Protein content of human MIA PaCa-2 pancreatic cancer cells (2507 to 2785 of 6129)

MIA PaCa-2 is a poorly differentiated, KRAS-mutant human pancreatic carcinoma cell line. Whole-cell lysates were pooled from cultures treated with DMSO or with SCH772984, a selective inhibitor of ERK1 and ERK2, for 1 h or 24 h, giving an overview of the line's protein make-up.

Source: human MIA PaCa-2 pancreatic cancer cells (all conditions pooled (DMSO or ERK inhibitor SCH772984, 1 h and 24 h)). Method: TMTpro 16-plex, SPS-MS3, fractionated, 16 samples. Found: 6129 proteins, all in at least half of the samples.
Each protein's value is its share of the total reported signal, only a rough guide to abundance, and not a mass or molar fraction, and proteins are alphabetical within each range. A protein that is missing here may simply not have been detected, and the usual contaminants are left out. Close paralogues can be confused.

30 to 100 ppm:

| Symbol | Name |
| --- | --- |
| AARSD1 | Alanyl-tRNA editing protein Aarsd1 |
| ABCB7 | Iron-sulfur clusters transporter ABCB7, mitochondrial |
| ABR | Active breakpoint cluster region-related protein |
| ACAD10 | Acyl-CoA dehydrogenase family member 10 |
| ACADS | Short-chain specific acyl-CoA dehydrogenase, mitochondrial |
| ADGRE5 | Adhesion G protein-coupled receptor E5 |
| AGL | Glycogen debranching enzyme |
| AKAP8L | A-kinase anchor protein 8-like |
| ANKRD28 | Serine/threonine-protein phosphatase 6 regulatory ankyrin repeat subunit A |
| ANTXR2 | Anthrax toxin receptor 2 |
| APLP2 | Amyloid beta precursor like protein 2 |
| APOOL | MICOS complex subunit MIC27 |
| ARIH1 | E3 ubiquitin-protein ligase ARIH1 |
| ARL2 | ADP-ribosylation factor-like protein 2 |
| ARMCX3 | Armadillo repeat-containing X-linked protein 3 |
| ASAP1 | Arf-GAP with SH3 domain, ANK repeat and PH domain-containing protein 1 |
| ATAD2 | ATPase family AAA domain-containing protein 2 |
| ATF7IP | Activating transcription factor 7-interacting protein 1 |
| ATG16L1 | Autophagy-related protein 16-1 |
| ATP5F1D | ATP synthase F(1) complex subunit delta, mitochondrial |
| ATP6V0D1 | V-type proton ATPase subunit d 1 |
| AURKA | Aurora kinase A |
| BID | BH3-interacting domain death agonist |
| BRD3 | Bromodomain-containing protein 3 |
| BUD23 | 18S rRNA (guanine-N(7))-methyltransferase |
| C11orf68 | UPF0696 protein C11orf68 |
| C2orf49 | Ashwin |
| CACTIN | Splicing factor Cactin |
| CALCOCO2 | Calcium-binding and coiled-coil domain-containing protein 2 |
| CCNK | Cyclin-K |
| CCZ1/CCZ1B | Vacuolar fusion protein CCZ1 homolog |
| CD46 | Membrane cofactor protein |
| CDC123 | Translation initiation factor eIF2 assembly protein |
| CDK13 | Cyclin-dependent kinase 13 |
| CEP250 | Centrosome-associated protein CEP250 |
| CEP55 | Centrosomal protein of 55 kDa |
| CFAP298 | Cilia- and flagella-associated protein 298 |
| CHD1L | Chromodomain-helicase-DNA-binding protein 1-like |
| CHMP2A | Charged multivesicular body protein 2a |
| CHP1 | Calcineurin B homologous protein 1 |
| CKAP2 | Cytoskeleton-associated protein 2 |
| CLPB | Mitochondrial disaggregase |
| CLPTM1L | Lipid scramblase CLPTM1L |
| CNOT7 | CCR4-NOT transcription complex subunit 7 |
| CNPY2 | Protein canopy homolog 2 |
| CNPY3 | Protein canopy homolog 3 |
| COG7 | Conserved oligomeric Golgi complex subunit 7 |
| COIL | Coilin |
| CROCC | Rootletin |
| CTCF | Transcriptional repressor CTCF |
| CTH | Cystathionine gamma-lyase |
| CWC15 | Spliceosome-associated protein CWC15 homolog |
| CWC27 | Spliceosome-associated protein CWC27 homolog |
| CYC1 | Cytochrome c1, heme protein, mitochondrial |
| DAGLB | Diacylglycerol lipase-beta |
| DCAF8 | DDB1- and CUL4-associated factor 8 |
| DCTPP1 | dCTP pyrophosphatase 1 |
| DDI2 | Protein DDI1 homolog 2 |
| DDX19B | ATP-dependent RNA helicase DDX19B |
| DDX52 | Probable ATP-dependent RNA helicase DDX52 |
| DHX57 | Putative ATP-dependent RNA helicase DHX57 |
| DIAPH3 | Protein diaphanous homolog 3 |
| DNAAF10 | Dynein axonemal assembly factor 10 |
| DOHH | Deoxyhypusine hydroxylase |
| DPP7 | Dipeptidyl peptidase 2 |
| ECHDC1 | Ethylmalonyl-CoA decarboxylase |
| ECSIT | Evolutionarily conserved signaling intermediate in Toll pathway, mitochondrial |
| EFL1 | Elongation factor-like GTPase 1 |
| EHMT1 | Histone-lysine N-methyltransferase EHMT1 |
| EIF2B2 | Translation initiation factor eIF2B subunit beta |
| EIF4ENIF1 | Eukaryotic translation initiation factor 4E transporter |
| ENDOG | Endonuclease G, mitochondrial |
| ENTPD6 | Ectonucleoside triphosphate diphosphohydrolase 6 |
| ENY2 | Transcription and mRNA export factor ENY2 |
| EPB41 | Protein 4.1 |
| ERBIN | Erbin |
| ERCC2 | General transcription and DNA repair factor IIH helicase subunit XPD |
| ERGIC1 | Endoplasmic reticulum-Golgi intermediate compartment protein 1 |
| EXOC4 | Exocyst complex component 4 |
| EXOSC2 | Exosome complex component RRP4 |
| EXOSC6 | Exosome complex component MTR3 |
| EXOSC8 | Exosome complex component RRP43 |
| EXOSC9 | Exosome complex component RRP45 |
| FAF1 | FAS-associated factor 1 |
| FAM98A | Protein FAM98A |
| FANCI | Fanconi anemia group I protein |
| FLAD1 | FAD synthase |
| FNBP1 | Formin-binding protein 1 |
| FZD8 | Frizzled-8 |
| GALNT1 | Polypeptide N-acetylgalactosaminyltransferase 1 |
| GNL3L | Guanine nucleotide-binding protein-like 3-like protein |
| GPATCH4 | G patch domain-containing protein 4 |
| GPSM1 | G-protein-signaling modulator 1 |
| GPT2 | Alanine aminotransferase 2 |
| GTF2E2 | Transcription initiation factor IIE subunit beta |
| GTF2F1 | General transcription factor IIF subunit 1 |
| HACD3 | Very-long-chain (3R)-3-hydroxyacyl-CoA dehydratase 3 |
| HEATR5A | HEAT repeat-containing protein 5A |
| HELLS | Lymphoid-specific helicase |
| HERC1 | Probable E3 ubiquitin-protein ligase HERC1 |
| HOMER3 | Homer protein homolog 3 |
| HYPK | Huntingtin-interacting protein K |
| IFIT5 | Interferon-induced protein with tetratricopeptide repeats 5 |
| IFRD2 | Interferon-related developmental regulator 2 |
| IFT122 | Intraflagellar transport protein 122 homolog |
| IFT25 | Intraflagellar transport protein 25 homolog |
| IMP4 | U3 small nucleolar ribonucleoprotein protein IMP4 |
| IPO8 | Importin-8 |
| IRF3 | Interferon regulatory factor 3 |
| ITSN2 | Intersectin-2 |
| JMJD6 | Bifunctional arginine demethylase and lysyl-hydroxylase JMJD6 |
| KIAA1217 | Sickle tail protein homolog |
| KIF14 | Kinesin-like protein KIF14 |
| KLK10 | Kallikrein-10 |
| KNL1 | Outer kinetochore KNL1 complex subunit KNL1 |
| KNOP1 | Lysine-rich nucleolar protein 1 |
| LARP4 | La-related protein 4 |
| LPCAT3 | Lysophospholipid acyltransferase 5 |
| LPIN1 | Phosphatidate phosphatase LPIN1 |
| LRCH3 | DISP complex protein LRCH3 |
| LRWD1 | Leucine-rich repeat and WD repeat-containing protein 1 |
| LSM7 | U6 snRNA-associated Sm-like protein LSm7 |
| MACROD1 | ADP-ribose glycohydrolase MACROD1 |
| MAD2L1 | Mitotic spindle assembly checkpoint protein MAD2A |
| MAIP1 | m-AAA protease-interacting protein 1, mitochondrial |
| MAN2B1 | Lysosomal alpha-mannosidase |
| MAP4K5 | Mitogen-activated protein kinase kinase kinase kinase 5 |
| MBOAT7 | Membrane-bound acylglycerophosphatidylinositol O-acyltransferase MBOAT7 |
| MCU | Calcium uniporter protein, mitochondrial |
| MED1 | Mediator of RNA polymerase II transcription subunit 1 |
| MED16 | Mediator of RNA polymerase II transcription subunit 16 |
| MED23 | Mediator of RNA polymerase II transcription subunit 23 |
| MED29 | Mediator of RNA polymerase II transcription subunit 29 |
| METTL1 | tRNA (guanine-N(7)-)-methyltransferase |
| METTL13 | eEF1A lysine and N-terminal methyltransferase |
| MGMT | Methylated-DNA--protein-cysteine methyltransferase |
| MINPP1 | Multiple inositol polyphosphate phosphatase 1 |
| MIX23 | Protein MIX23 |
| MRPL13 | Large ribosomal subunit protein uL13m |
| MRPL9 | Large ribosomal subunit protein bL9m |
| MRPS10 | Small ribosomal subunit protein uS10m |
| MRPS18B | Small ribosomal subunit protein mS40 |
| NACC1 | Nucleus accumbens-associated protein 1 |
| NCAPG2 | Condensin-2 complex subunit G2 |
| NCOA5 | Nuclear receptor coactivator 5 |
| NDC1 | Nucleoporin NDC1 |
| NDUFA7 | NADH dehydrogenase [ubiquinone] 1 alpha subcomplex subunit 7 |
| NDUFS5 | NADH dehydrogenase [ubiquinone] iron-sulfur protein 5 |
| NECAP2 | Adaptin ear-binding coat-associated protein 2 |
| NEK7 | Serine/threonine-protein kinase Nek7 |
| NF1 | Neurofibromin |
| NGEF | Ephexin-1 |
| NKAP | NF-kappa-B-activating protein |
| NOC3L | Nucleolar complex protein 3 homolog |
| NOL10 | Nucleolar protein 10 |
| NUB1 | NEDD8 ultimate buster 1 |
| NUP35 | Nucleoporin NUP35 |
| NUSAP1 | Nucleolar and spindle-associated protein 1 |
| OPTN | Optineurin |
| PABPN1 | Polyadenylate-binding protein 2 |
| PAM16 | Mitochondrial import inner membrane translocase subunit TIM16 |
| PARD3 | Partitioning defective 3 homolog |
| PCID2 | PCI domain-containing protein 2 |
| PCLAF | PCNA-associated factor |
| PCYT1A | Choline-phosphate cytidylyltransferase A |
| PDCD10 | Programmed cell death protein 10 |
| PDP1 | [Pyruvate dehydrogenase [acetyl-transferring]]-phosphatase 1, mitochondrial |
| PDZD11 | PDZ domain-containing protein 11 |
| PFN2 | Profilin-2 |
| PHF14 | PHD finger protein 14 |
| PHF5A | PHD finger-like domain-containing protein 5A |
| PHLDA1 | Pleckstrin homology-like domain family A member 1 |
| PIN1 | Peptidyl-prolyl cis-trans isomerase NIMA-interacting 1 |
| PKN1 | Serine/threonine-protein kinase N1 |
| PLCG1 | 1-phosphatidylinositol 4,5-bisphosphate phosphodiesterase gamma-1 |
| PMVK | Phosphomevalonate kinase |
| POLD3 | DNA polymerase delta subunit 3 |
| PPFIA1 | Liprin-alpha-1 |
| PPIC | Peptidyl-prolyl cis-trans isomerase C |
| PPIE | Peptidyl-prolyl cis-trans isomerase E |
| PPIL1 | Peptidyl-prolyl cis-trans isomerase-like 1 |
| PPP1R2/PPP1R2B | Protein phosphatase inhibitor 2 |
| PRIM2 | DNA primase large subunit |
| PRKAA1 | 5'-AMP-activated protein kinase catalytic subunit alpha-1 |
| PRPF38B | Pre-mRNA-splicing factor 38B |
| PTK7 | Inactive tyrosine-protein kinase 7 |
| PUDP | Pseudouridine-5'-phosphatase |
| RAB21 | Ras-related protein Rab-21 |
| RAB5B | Ras-related protein Rab-5B |
| RAD23A | UV excision repair protein RAD23 homolog A |
| RBM34 | RNA-binding protein 34 |
| RDH11 | Retinol dehydrogenase 11 |
| RELA | Transcription factor p65 |
| RELCH | RAB11-binding protein RELCH |
| RER1 | Protein RER1 |
| REXO2 | Oligoribonuclease, mitochondrial |
| REXO4 | RNA exonuclease 4 |
| RIMOC1 | RAB7A-interacting MON1-CCZ1 complex subunit 1 |
| RIN1 | Ras and Rab interactor 1 |
| RMDN1 | Regulator of microtubule dynamics protein 1 |
| RNPS1 | RNA-binding protein with serine-rich domain 1 |
| RPIA | Ribose-5-phosphate isomerase |
| RPP30 | Ribonuclease P protein subunit p30 |
| RRAGC | Ras-related GTP-binding protein C |
| RTCA | RNA 3'-terminal phosphate cyclase |
| RTF2 | Replication termination factor 2 |
| RWDD1 | RWD domain-containing protein 1 |
| S100A16 | Protein S100-A16 |
| SACM1L | Phosphatidylinositol-3-phosphatase SAC1 |
| SAR1B | Small COPII coat GTPase SAR1B |
| SARS2 | Serine--tRNA ligase, mitochondrial |
| SCAF11 | Protein SCAF11 |
| SCCPDH | Saccharopine dehydrogenase-like oxidoreductase |
| SCD | Stearoyl-CoA desaturase |
| SCO1 | Protein SCO1 homolog, mitochondrial |
| SCO2 | Protein SCO2 homolog, mitochondrial |
| SCYL1 | N-terminal kinase-like protein |
| SEC61B | Protein transport protein Sec61 subunit beta |
| SEMA3A | Semaphorin-3A |
| SH3GLB1 | Endophilin-B1 |
| SH3GLB2 | Endophilin-B2 |
| SLC4A7 | Sodium bicarbonate cotransporter 3 |
| SLC5A3 | Sodium/myo-inositol cotransporter |
| SMAD4 | Mothers against decapentaplegic homolog 4 |
| SMC6 | Structural maintenance of chromosomes protein 6 |
| SMN1 | Survival motor neuron protein |
| SMYD3 | Histone-lysine N-methyltransferase SMYD3 |
| SNRPF | Small nuclear ribonucleoprotein F |
| SNRPG/SNRPGP15 | Small nuclear ribonucleoprotein G |
| SNX4 | Sorting nexin-4 |
| SOAT1 | Sterol O-acyltransferase 1 |
| SPAG7 | Sperm-associated antigen 7 |
| SPATA20 | Spermatogenesis-associated protein 20 |
| SPEN | Msx2-interacting protein |
| STAU2 | Double-stranded RNA-binding protein Staufen homolog 2 |
| STRN | Striatin |
| STX18 | Syntaxin-18 |
| SURF6 | Surfeit locus protein 6 |
| TACC3 | Transforming acidic coiled-coil-containing protein 3 |
| TAF4 | Transcription initiation factor TFIID subunit 4 |
| TANC2 | Protein TANC2 |
| TANGO6 | Transport and Golgi organization protein 6 homolog |
| TATDN1 | Deoxyribonuclease TATDN1 |
| TAX1BP3 | Tax1-binding protein 3 |
| TCAF1 | TRPM8 channel-associated factor 1 |
| TCEAL4 | Transcription elongation factor A protein-like 4 |
| TCF25 | Ribosome quality control complex subunit TCF25 |
| TERF2IP | Telomeric repeat-binding factor 2-interacting protein 1 |
| TFAP2A/TFAP2E | Transcription factor AP-2-alpha |
| TFCP2 | Alpha-globin transcription factor CP2 |
| TFPI | Tissue factor pathway inhibitor |
| THEM6 | Protein THEM6 |
| TIA1 | Cytotoxic granule associated RNA binding protein TIA1 |
| TIMP1 | Metalloproteinase inhibitor 1 |
| TMEM205 | Transmembrane protein 205 |
| TMF1 | TATA element modulatory factor |
| TOPBP1 | DNA topoisomerase 2-binding protein 1 |
| TRAFD1 | TRAF-type zinc finger domain-containing protein 1 |
| TRAPPC12 | Trafficking protein particle complex subunit 12 |
| TRAPPC9 | Trafficking protein particle complex subunit 9 |
| TTC27 | Tetratricopeptide repeat protein 27 |
| TTK | Dual specificity protein kinase TTK |
| TXNDC17 | Thioredoxin domain-containing protein 17 |
| UBE2S | Ubiquitin-conjugating enzyme E2 S |
| UBE3A | Ubiquitin-protein ligase E3A |
| UBR2 | E3 ubiquitin-protein ligase UBR2 |
| UHRF2 | E3 ubiquitin-protein ligase UHRF2 |
| USP16 | Ubiquitin carboxyl-terminal hydrolase 16 |
| UTP25 | U3 small nucleolar RNA-associated protein 25 homolog |
| VTI1B | Vesicle transport through interaction with t-SNAREs homolog 1B |
| WAC | WW domain-containing adapter protein with coiled-coil |
| WDR77 | Methylosome protein WDR77 |
| WIPI2 | WD repeat domain phosphoinositide-interacting protein 2 |
| YPEL5 | Protein yippee-like 5 |
| YTHDC1 | YTH domain-containing protein 1 |
| ZC3H7B | Zinc finger CCCH domain-containing protein 7B |
| ZC3HC1 | Zinc finger C3HC-type protein 1 |
| ZNFX1 | NFX1-type zinc finger-containing protein 1 |
| ZNRD2 | Protein ZNRD2 |